## Transthyretin (TTR) in Sus scrofa

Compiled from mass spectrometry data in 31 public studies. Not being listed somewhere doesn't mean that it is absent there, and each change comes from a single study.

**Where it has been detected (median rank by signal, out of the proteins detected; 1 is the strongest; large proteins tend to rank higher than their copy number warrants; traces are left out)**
* cerebrospinal fluid: rank 10 of 740 (1 study)
* blood plasma: rank 15 of 1000 (1 study)
* lung: rank 87 of 4600 (1 study)
* blood serum: rank 27 of 320 (1 study)
* skeletal muscle: rank 74 of 780 (1 study)
* ileal contents: rank 49 of 270 (1 study)
* breast: rank 160 of 2200 (1 study)
* stomach pylorus: rank 300 of 3000 (1 study)
* pancreas: rank 440 of 6500 (2 studies, 400 to 480)
* lung: rank 380 of 4200 (2 studies, 170 to 580)
* distal colon: rank 350 of 3200 (1 study)
* liver: rank 450 of 3700 (2 studies, 430 to 460)
* duodenum: rank 430 of 3500 (1 study)
* lung upper lobe: rank 400 of 2900 (1 study)
* heart left ventricle: rank 390 of 2400 (2 studies, 330 to 440)
* stomach fundus: rank 400 of 2400 (1 study)
* proximal colon: rank 500 of 3500 (1 study)
* skeletal muscle: rank 330 of 1400 (3 studies, 310 to 480)
* ileum: rank 540 of 3300 (1 study)
* vocal fold: rank 380 of 1600 (1 study)
* lung lower lobe: rank 620 of 3200 (1 study)
* heart: rank 450 of 1700 (3 studies, 410 to 710)
* skeletal muscle (thigh): rank 550 of 1700 (1 study)
* jejunum: rank 810 of 3500 (1 study)
* cecum: rank 840 of 3500 (1 study)
* adenohypophysis: rank 780 of 2600 (1 study)
* skeletal muscle (upper arm): rank 610 of 1600 (1 study)
* heart: rank 630 of 1400 (1 study)
* right ventricle: rank 1300 of 5000 (1 study)
* liver: rank 770 of 1500 (1 study)
* endometrium: rank 1400 of 5100 (1 study)
* right atrium: rank 1600 of 5200 (1 study)
* granulosa cells: rank 1800 of 4300 (1 study)
* left ventricle: rank 1900 of 5000 (1 study)
* cerebral cortex: rank 2100 of 4600 (1 study)
* longissimus dorsi muscle: rank 2200 of 5100 (1 study)
* artery: rank 1500 of 2100 (1 study)
* left atrium: rank 3100 of 5200 (1 study)
* caudate nucleus: rank 3300 of 5100 (1 study)

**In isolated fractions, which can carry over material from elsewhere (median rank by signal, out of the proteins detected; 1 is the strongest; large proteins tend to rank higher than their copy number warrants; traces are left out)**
* blood serum, depleted of abundant proteins: rank 19 of 390 (1 study)
* blood plasma, depleted of abundant proteins: rank 36 of 1100 (1 study)
* wastewater, soluble fraction (Homo sapiens with Sus scrofa with Gallus gallus with Bos taurus with Rattus norvegicus with Mus musculus): rank 86 of 620 (1 study)

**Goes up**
* longissimus dorsi muscle of large-body Lijiang pigs | 6 months vs 0 months old, large-body Lijiang pigs | 1.6-fold (n=3)
* skeletal muscle of domestic pigs | DMD exon 52 deletion vs wild type, older than 6 months | 2.6-fold (n=2)